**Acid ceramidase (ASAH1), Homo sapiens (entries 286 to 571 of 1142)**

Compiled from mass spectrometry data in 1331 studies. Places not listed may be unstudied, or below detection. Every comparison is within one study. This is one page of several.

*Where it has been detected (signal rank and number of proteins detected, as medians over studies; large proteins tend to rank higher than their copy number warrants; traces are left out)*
  skeletal muscle fibers  rank 710 of 2200 (7 studies, 510 to 1600)
  thrombus  rank 640 of 1800 (2 studies, 630 to 650)
  organotypic epidermis  rank 1300 of 6700 (1 study)
  epidermis  rank 630 of 1700 (4 studies, 200 to 1400)
  pancreas  rank 920 of 3600 (6 studies, 550 to 3200)
  premotor cortex  rank 940 of 3700 (1 study)
  saliva  rank 440 of 810 (6 studies, 280 to 660)
  entorhinal cortex  rank 1100 of 4800 (1 study)
  breast  rank 800 of 2600 (5 studies, 570 to 1000)
  pancreatic stroma  rank 700 of 2000 (1 study)
  articular chondrocytes  rank 990 of 4000 (2 studies, 460 to 1500)
  PL-21 cells  rank 1200 of 5700 (1 study)
  T47D cells  rank 970 of 3800 (7 studies, 320 to 2000)
  hippocampus  rank 1000 of 4200 (3 studies, 980 to 1300)
  skin  rank 780 of 2400 (12 studies, middle half 600 to 1100)
  HFF-1 cells (Homo sapiens with Human betaherpesvirus 5)  rank 1100 of 5100 (1 study)
  limbal epithelial stem cells  rank 1000 of 4100 (1 study)
  perirhinal cortex  rank 1100 of 4900 (1 study)
  Purkinje cells  rank 930 of 3400 (1 study)
  iPSC-derived myoblasts  rank 1200 of 5700 (1 study)
  MRC-5 cells (Homo sapiens with Simian adenovirus Y25 with Severe acute respiratory syndrome coronavirus 2)  rank 1200 of 5900 (1 study)
  neural stem cells  rank 1500 of 8400 (2 studies, 1200 to 1800)
  soleus muscle  rank 1100 of 4700 (2 studies, 970 to 1300)
  HPAC cells  rank 1000 of 4100 (2 studies, 960 to 1100)
  enteroids  rank 1300 of 6300 (1 study)
  granulosa cells  rank 1000 of 4000 (4 studies, 690 to 1600)
  abdominal aorta  rank 400 of 600 (1 study)
  iPSC-derived podocytes  rank 960 of 3400 (1 study)
  Capan-2 cells  rank 1200 of 4900 (1 study)
  sperm  rank 1000 of 4000 (7 studies, 520 to 2100)
  cerebellum  rank 1000 of 3700 (5 studies, 790 to 1400)
  pancreatic neuroendocrine neoplasm  rank 1400 of 7000 (1 study)
  brain  rank 1100 of 4500 (4 studies, 710 to 1400)
  colorectal cancer organoids  rank 1300 of 6200 (3 studies, 620 to 1500)
  UT-7 cells  rank 1300 of 5900 (1 study)
  patient-derived tumoroids  rank 1400 of 6600 (1 study)
  HepG2 cells  rank 1300 of 6200 (19 studies, middle half 910 to 1600)
  cerebral organoids  rank 1200 of 5400 (9 studies, middle half 640 to 1600)
  nasal mucosa  rank 1100 of 4000 (1 study)
  blood  rank 520 of 950 (1 study)
  chronic lymphocytic leukemia cells  rank 1000 of 3800 (3 studies, 890 to 1400)
  meninges  rank 940 of 3100 (1 study)
  Mono-Mac-6 cells  rank 1300 of 6000 (1 study)
  pancreatic tumor epithelium  rank 960 of 3200 (1 study)
  dermal interstitial fluid  rank 610 of 1300 (1 study)
  motor cortex  rank 940 of 3000 (1 study)
  drain fluid  rank 660 of 1500 (1 study)
  MFM223 and MDA-MB-231 cells  rank 1400 of 6900 (1 study)
  CHP-212 cells  rank 750 of 1900 (1 study)
  LS174T cells  rank 1300 of 6000 (1 study)
  podocytes  rank 890 of 2700 (2 studies, 740 to 1000)
  liver spheroids  rank 1300 of 5900 (1 study)
  iPSC-derived neuronal cells  rank 1500 of 7600 (1 study)
  SKOV3-IP1 cells  rank 1400 of 6300 (1 study)
  cerebellar cortex  rank 670 of 1500 (1 study)
  bronchial epithelial cells  rank 1200 of 4600 (2 studies, 560 to 1800)
  Hep3B2.1-7 cells  rank 1400 of 6600 (1 study)
  bone marrow plasma cells  rank 1200 of 4900 (2 studies, 980 to 1500)
  aortic valve  rank 1100 of 3800 (1 study)
  HCCLM3 cells  rank 1300 of 5800 (1 study)
  melanoma tumor  rank 910 of 2700 (1 study)
  MM6 cells  rank 1300 of 5900 (1 study)
  MAST109 cells  rank 1600 of 8700 (1 study)
  RD cells  rank 1500 of 7700 (2 studies, 1100 to 1900)
  ARPE-19 cells  rank 1400 of 6600 (2 studies, 1200 to 1700)
  NCI-H660 cells  rank 1700 of 9500 (1 study)
  cardiac endothelial cells  rank 1600 of 8400 (1 study)
  placenta  rank 700 of 1600 (3 studies, 630 to 800)
  CD4+CCR6+ T cells  rank 1300 of 5000 (1 study)
  liver sinusoidal endothelial cells  rank 1500 of 6800 (1 study)
  KYSE-270 cells  rank 1600 of 8300 (1 study)
  SET-2 cells  rank 1400 of 5900 (1 study)
  HEL92.1.7 cells  rank 1400 of 5800 (1 study)
  occipital cortex  rank 1100 of 3800 (1 study)
  H460 cells  rank 1200 of 4800 (2 studies, 1200 to 1300)
  N/TERT-1 keratinocytes  rank 1500 of 6900 (1 study)
  U-87 MG cells  rank 1500 of 7400 (3 studies, 1500 to 3700)
  dorsolateral prefrontal cortex  rank 950 of 2800 (1 study)
  internal thoracic artery endothelial cells  rank 990 of 3000 (1 study)
  endothelial colony forming cells  rank 1600 of 8300 (1 study)
  AML cells  rank 1400 of 5800 (4 studies, 600 to 2800)
  colon organoids  rank 1100 of 3300 (3 studies, 540 to 3300)
  CD3+ T cells  rank 1000 of 3100 (1 study)
  iPSC-derived skeletal muscle cells  rank 620 of 1200 (1 study)
  LGG275 astrocytoma cells  rank 1300 of 5300 (1 study)
  MCF10A cells  rank 1400 of 6000 (8 studies, middle half 1100 to 2300)
  intestinal organoid monolayers (Homo sapiens with microbial community)  rank 1500 of 6300 (1 study)
  dermis  rank 920 of 2500 (2 studies, 360 to 1500)
  seminal vesicle  rank 780 of 1800 (1 study)
  temporal lobe  rank 1100 of 3800 (1 study)
  Huh7 cells (Homo sapiens with SARS coronavirus)  rank 1500 of 6500 (1 study)
  esophageal epithelium  rank 920 of 2500 (1 study)
  monocyte-derived dendritic cells  rank 860 of 2100 (1 study)
  KM12C cells  rank 1500 of 6800 (1 study)
  LS180 cells  rank 2000 of 11000 (1 study)
  naive B cells  rank 1100 of 3300 (2 studies, 380 to 1800)
  liver microtissues  rank 680 of 1300 (1 study)
  pancreatic tumor stroma  rank 830 of 1900 (1 study)
  Merkel cell carcinoma xenograft tumor (Homo sapiens with Mus musculus)  rank 2000 of 11000 (1 study)
  SH-SY5Y cells  rank 1700 of 7500 (12 studies, middle half 1500 to 2100)
  spleen  rank 1100 of 3200 (1 study)
  UMRC-2 cells  rank 940 of 2400 (1 study)
  iPSC-derived cardiac cells  rank 1600 of 6800 (1 study)
  parietal cortex  rank 1200 of 3700 (1 study)
  peripheral blood leukocytes  rank 1200 of 4100 (1 study)
  HFFF-TERT fibroblasts (Homo sapiens with Human betaherpesvirus 5)  rank 1600 of 7000 (2 studies, 1100 to 2100)
  gastric cancer cell lines  rank 1700 of 7500 (1 study)
  cervical squamous cell carcinoma cells  rank 1500 of 6300 (1 study)
  dermal microvascular endothelial cells  rank 1600 of 6700 (2 studies, 1500 to 1700)
  glioblastoma stem cells  rank 1100 of 2900 (2 studies, 810 to 1300)
  renal proximal tubular epithelial cells  rank 1700 of 7500 (1 study)
  intestinal epithelial cell monolayers  rank 1400 of 5500 (1 study)
  HFF-1 cells (Homo sapiens with Monkeypox virus)  rank 1100 of 3000 (1 study)
  neural progenitor cells  rank 1600 of 6500 (4 studies, 770 to 3700)
  renal proximal tubular epithelial cells (Homo sapiens with BK polyomavirus)  rank 1700 of 7500 (1 study)
  CD34+ bone marrow cells  rank 1300 of 4100 (1 study)
  MOLM-13 cells  rank 1700 of 7600 (2 studies, 1600 to 1800)
  skeletal muscle  rank 1100 of 2800 (10 studies, middle half 870 to 1300)
  hepatocyte spheroids  rank 1100 of 3200 (3 studies, 750 to 1300)
  type 1 skeletal muscle fibers  rank 860 of 1900 (1 study)
  hepatocytes  rank 1200 of 3500 (7 studies, 750 to 1500)
  LS1034 cells  rank 1800 of 7900 (1 study)
  dental pulp stem cells  rank 1300 of 4400 (1 study)
  dental pulp  rank 590 of 870 (1 study)
  decidua  rank 880 of 1900 (1 study)
  hepatic progenitor cells  rank 1200 of 3400 (1 study)
  CD8+ T cell clones  rank 1100 of 2800 (1 study)
  transplanted colon organoids  rank 1400 of 4700 (1 study)
  TT cells  rank 1800 of 8100 (1 study)
  amniotic fluid cells  rank 860 of 1800 (3 studies, 660 to 930)
  bone marrow leukemic blasts  rank 950 of 2200 (1 study)
  patient-derived glioblastoma cells  rank 1300 of 4100 (1 study)
  Ishikawa cells  rank 1500 of 5400 (2 studies, 560 to 2400)
  3D intestinal model (Homo sapiens with Entamoeba histolytica)  rank 720 of 1200 (1 study)
  Flp-In T-REx 293 cells  rank 1900 of 8300 (1 study)
  CD4+ CAR-T cells  rank 1500 of 5100 (1 study)
  HCC1937 cells  rank 1300 of 4100 (1 study)
  H1944 cells  rank 1100 of 2700 (1 study)
  iPSC-derived midbrain progenitor cells  rank 1700 of 6700 (1 study)
  brain organoids (Homo sapiens with Oropouche virus)  rank 1500 of 5200 (1 study)
  teratoma  rank 1200 of 3400 (1 study)
  prefrontal cortex  rank 1500 of 5100 (2 studies, 860 to 2100)
  mammary gland  rank 650 of 950 (1 study)
  cytotrophoblast progenitor cells  rank 1100 of 2900 (1 study)
  22Rv1 cells  rank 1600 of 5600 (6 studies, 680 to 2300)
  MDA-MB-415 cells  rank 1400 of 4000 (1 study)
  fibroblasts (Homo sapiens with human cytomegalovirus)  rank 1700 of 6600 (1 study)
  myotubes  rank 1300 of 3500 (2 studies, 1100 to 1400)
  NCI-H1568 cells  rank 1800 of 7200 (1 study)
  ascending colon  rank 1000 of 2300 (1 study)
  GAMG cells  rank 1800 of 7000 (2 studies, 820 to 2800)
  RPE1 cells  rank 1500 of 5100 (2 studies, 1300 to 1800)
  iPSC-derived cortical neurons  rank 1600 of 5500 (2 studies, 750 to 2400)
  SKM-1 cells  rank 1700 of 6000 (1 study)
  upper respiratory tract swabs (Homo sapiens with Severe acute respiratory syndrome coronavirus 2)  rank 760 of 1200 (1 study)
  hESC-derived organoids  rank 1900 of 7200 (1 study)
  HFFF2 cells (Homo sapiens with Human betaherpesvirus 5)  rank 1800 of 6800 (1 study)
  platelets  rank 1300 of 3300 (6 studies, 890 to 2400)
  JJN-3 cells  rank 2000 of 8400 (1 study)
  Hs 578T cells  rank 1700 of 5600 (2 studies)
  A549 cells  rank 1800 of 6300 (24 studies, middle half 1400 to 2000)
  NUGC cells  rank 1100 of 2200 (1 study)
  WI-38 cells  rank 1100 of 2500 (1 study)
  T24 cells  rank 2000 of 7700 (2 studies, 1900 to 2000)
  cholangiocytes  rank 1900 of 7500 (1 study)
  CHLA-266 cells  rank 1200 of 2700 (1 study)
  pancreatic ductal adenocarcinoma xenograft (Homo sapiens with Mus musculus)  rank 1200 of 2800 (1 study)
  umbilical cord blood  rank 1100 of 2200 (1 study)
  blastocyst  rank 1700 of 5800 (1 study)
  oral squamous cell carcinoma tissue  rank 930 of 1700 (1 study)
  MCF7 and T47D cells  rank 1900 of 7400 (1 study)
  EGI-1 cells  rank 1700 of 5800 (1 study)
  MM.1S cells  rank 1700 of 5600 (8 studies, middle half 1400 to 2000)
  surgical drain fluid  rank 930 of 1700 (1 study)
  luminal progenitor cells  rank 1700 of 5800 (1 study)
  HCA2 fibroblasts  rank 1000 of 2000 (1 study)
  differentiated neural progenitor cells  rank 1800 of 5900 (1 study)
  A549 cells (Homo sapiens with Simian adenovirus Y25 with Severe acute respiratory syndrome coronavirus 2)  rank 1800 of 6400 (1 study)
  endometrium  rank 1400 of 4000 (1 study)
  AsPC-1 cells  rank 1700 of 5300 (2 studies, 1100 to 2200)
  MDA-MB-468 cells  rank 1700 of 5600 (5 studies, 1100 to 2600)
  THP-1 cells (Homo sapiens with Mycobacterium marinum)  rank 1300 of 3100 (1 study)
  RMG-1 cells  rank 1200 of 2500 (1 study)
  skin fibroblasts  rank 1500 of 4500 (6 studies, 550 to 2500)
  SIG-M5 cells  rank 1800 of 5800 (1 study)
  pancreatic stellate cells  rank 1500 of 4200 (1 study)
  HFF-1 cells  rank 1600 of 4700 (4 studies, 1300 to 1700)
  memory T cells  rank 1700 of 5500 (1 study)
  intestine  rank 1100 of 2400 (2 studies, 670 to 1600)
  trigeminal ganglion  rank 1100 of 2300 (1 study)
  cultured cancer cells  rank 2100 of 8300 (1 study)
  HBLAK cells  rank 1100 of 2400 (1 study)
  germinal vesicle oocytes  rank 1800 of 6000 (1 study)
  MelJuSo cells  rank 1900 of 6700 (1 study)
  colon submucosa/wall  rank 1300 of 3000 (1 study)
  2-cell embryo  rank 1800 of 6100 (1 study)
  saliva (microbial community with Homo sapiens)  rank 840 of 1200 (2 studies, 720 to 950)
  Mast97 cells  rank 2200 of 8700 (1 study)
  HaCaT cells  rank 2200 of 8400 (3 studies, 1900 to 3400)
  T cells  rank 1500 of 4000 (5 studies, 590 to 2500)
  bronchial epithelial cells (Homo sapiens with Severe acute respiratory syndrome-related coronavirus)  rank 1800 of 5400 (1 study)
  hTERT-BJ-5ta fibroblasts  rank 1200 of 2300 (1 study)
  glomeruli  rank 960 of 1600 (3 studies, 130 to 1300)
  HepaRG cells  rank 1200 of 2300 (2 studies, 880 to 1400)
  dermal lymphatic endothelial cells  rank 1700 of 4600 (1 study)
  lung endothelial cells  rank 2300 of 8500 (1 study)
  U251 cells  rank 1800 of 5400 (3 studies, 1200 to 2100)
  HFFF2 cells  rank 2000 of 6700 (1 study)
  bronchial epithelial cells (Homo sapiens with Severe acute respiratory syndrome coronavirus 2)  rank 1800 of 5400 (1 study)
  SNU-C5 cells (Homo sapiens with Escherichia coli)  rank 2400 of 9100 (1 study)
  MV4-11 cells  rank 2000 of 6300 (6 studies, 1500 to 2200)
  cartilage chondrocytes  rank 1400 of 3100 (1 study)
  type 2 skeletal muscle fibers  rank 1100 of 1900 (1 study)
  feces (microbial community with Homo sapiens)  rank 1400 of 3000 (1 study)
  RS4;11 cells  rank 1900 of 5800 (1 study)
  KCNR cells  rank 2400 of 8700 (1 study)
  intrahepatic cholangiocarcinoma cell lines  rank 1300 of 2700 (1 study)
  HT-29 cells  rank 2400 of 9100 (3 studies, 2300 to 3000)
  NCH82 cells  rank 1300 of 2600 (1 study)
  KGN cells  rank 1700 of 4600 (2 studies, 1300 to 2100)
  anterior lens capsule  rank 1900 of 5500 (1 study)
  myospheres  rank 1300 of 2500 (1 study)
  blood platelets  rank 1100 of 1900 (3 studies, 870 to 1200)
  KURAMOCHI cells  rank 1800 of 5100 (1 study)
  oral squamous cell carcinoma  rank 1800 of 4600 (1 study)
  keratinocytes  rank 1600 of 3900 (4 studies, 1100 to 2000)
  OPM-2 cells  rank 2400 of 8100 (1 study)
  SK-N-SH cells  rank 1500 of 3300 (1 study)
  T-ALL cells  rank 2300 of 7500 (1 study)
  fibroblasts  rank 2200 of 6800 (5 studies, 1400 to 3900)
  MCF-7 cells  rank 2100 of 6100 (22 studies, middle half 1500 to 2500)
  MOLT-4 cells  rank 2100 of 6100 (1 study)
  bone marrow mesenchymal progenitor cells  rank 1600 of 3500 (1 study)
  fibroblasts (Homo sapiens with Human betaherpesvirus 5)  rank 2200 of 6900 (1 study)
  hippocampal graft (Homo sapiens with Mus musculus)  rank 2300 of 7600 (1 study)
  CD34+ hematopoietic stem/progenitor cells  rank 2200 of 7000 (1 study)
  trophoblast stem cells  rank 1900 of 5200 (2 studies, 1800 to 2000)
  Huh7 cells  rank 2300 of 7300 (10 studies, middle half 1300 to 2700)
  NB4 cells  rank 1900 of 4900 (2 studies, 620 to 3100)
  urothelial cells (Homo sapiens with BK polyomavirus)  rank 2300 of 7500 (1 study)
  stem cell-derived cerebral organoids  rank 2000 of 5600 (1 study)
  cortical plate  rank 1400 of 2600 (1 study)
  BT-20 cells  rank 2100 of 6000 (2 studies, 1500 to 2700)
  HFFF-TERT fibroblasts (Homo sapiens with human cytomegalovirus)  rank 2100 of 5800 (1 study)
  CD8+ CAR-T cells  rank 2200 of 6400 (1 study)
  K562 cells  rank 2100 of 6100 (21 studies, middle half 1400 to 2500)
  distal colon  rank 1100 of 1600 (1 study)
  proximal colon  rank 1100 of 1600 (1 study)
  prostate cancer cells  rank 2300 of 7100 (3 studies, 660 to 2900)
  olfactory neuroepithelial cells  rank 1500 of 2900 (1 study)
  myoblasts  rank 1600 of 3400 (1 study)
  EOL-1 cells  rank 2100 of 5900 (1 study)
  SK-N-BE(2)-C cells  rank 1900 of 4700 (1 study)
  LX-2 cells  rank 2300 of 7300 (2 studies, 1000 to 3700)
  myoblasts (Homo sapiens with Zika virus)  rank 1600 of 3300 (1 study)
  tumor  rank 2200 of 6200 (1 study)
  kidney endothelial cells  rank 2500 of 8500 (1 study)
  KBM-7 cells  rank 2400 of 7500 (1 study)
  VL-17A cells  rank 2200 of 6100 (1 study)
  SNU-C5 cells  rank 2500 of 8000 (1 study)
  SGBS preadipocytes  rank 1400 of 2600 (1 study)
  regulatory T cells  rank 1500 of 3100 (1 study)
  Jurkat cells  rank 2300 of 6800 (11 studies, middle half 1900 to 3000)
  Tig120 fibroblasts  rank 1600 of 3500 (1 study)
  HUVEC  rank 2600 of 8500 (3 studies, 2300 to 3000)
  head and neck squamous cell carcinoma tumor  rank 2700 of 9200 (1 study)
  muscle-tendon tissue  rank 1500 of 3000 (1 study)
  PLB-985 cells  rank 2100 of 5900 (1 study)
  B cells  rank 1500 of 2900 (3 studies, 720 to 1600)
  urothelial cells  rank 2400 of 7500 (1 study)
  appendix  rank 1300 of 2000 (1 study)
  A2780 cells  rank 2400 of 7300 (3 studies, 1500 to 3300)
  diffuse intrinsic pontine glioma cells  rank 1400 of 2600 (1 study)
  NALM-6 cells  rank 2500 of 8100 (1 study)
  1411H cells  rank 1300 of 2100 (1 study)
  iPSC-derived cardioids  rank 1900 of 4600 (1 study)
  gingival fibroblasts (Homo sapiens with Human alphaherpesvirus 1)  rank 2000 of 5200 (1 study)
  RH36 cells  rank 1800 of 4300 (1 study)
  SNU-387 cells  rank 2300 of 6300 (2 studies, 2200 to 2300)
  epidermal keratinocytes  rank 1500 of 2900 (3 studies, 820 to 2000)
  OCI-AML3 cells  rank 2000 of 5200 (2 studies, 1600 to 2500)
  H4 cells  rank 2000 of 5100 (1 study)
  A549 cells (Homo sapiens with Human adenovirus C serotype 5)  rank 2100 of 5600 (1 study)
  HCT-15 cells  rank 2200 of 5900 (2 studies, 1600 to 2800)
  DLD-1 cells  rank 2100 of 5600 (6 studies, 1500 to 3500)
  PC-3 cells  rank 2100 of 5200 (9 studies, middle half 1700 to 2300)